## Proteins co-purifying with FLAG-tagged C295-mutant moesin from mouse MLL-ENL leukemia-initiating cells

Mouse leukemia-initiating cells driven by an inducible MLL-ENL fusion were transduced with FLAG-tagged moesin (MSN) carrying a mutation at cysteine 295, or with an empty vector. Proteins bound to anti-FLAG beads were digested on the beads and compared between the two. Moesin is an ERM (ezrin-radixin-moesin) protein that links the actin cytoskeleton to the plasma membrane.

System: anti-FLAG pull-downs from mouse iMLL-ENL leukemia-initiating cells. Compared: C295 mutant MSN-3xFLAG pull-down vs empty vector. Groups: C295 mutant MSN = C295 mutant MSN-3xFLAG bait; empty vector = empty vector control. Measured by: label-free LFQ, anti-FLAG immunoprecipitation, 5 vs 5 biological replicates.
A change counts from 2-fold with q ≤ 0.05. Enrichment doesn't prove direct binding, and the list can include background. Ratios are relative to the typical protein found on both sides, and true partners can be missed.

Of 1143 proteins compared, 5 were enriched.

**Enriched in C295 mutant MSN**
symbol	accession	description	factor	replicates_agreeing	q
Msn	P26041	Moesin	34-fold	5/5	2e-08
Rpl27	P61358	Large ribosomal subunit protein eL27	10-fold	5/5	0.0001
Rpl34	Q9D1R9	Large ribosomal subunit protein eL34	4.3-fold	5/5	0.003
Rpl30	P62889	Large ribosomal subunit protein eL30	2.9-fold	5/5	0.002
Dcaf8	Q8N7N5	DDB1- and CUL4-associated factor 8	2.4-fold	5/5	0.02

Most of the enrichment is due to the tagged moesin bait, whose peptides cannot be separated from those of the cells' own moesin. Other enriched proteins include the large ribosomal subunit proteins eL27, eL34 and eL30 and the CUL4–DDB1 substrate receptor DCAF8. Ribosomal proteins commonly bind non-specifically in pull-downs, so their enrichment should be read with caution.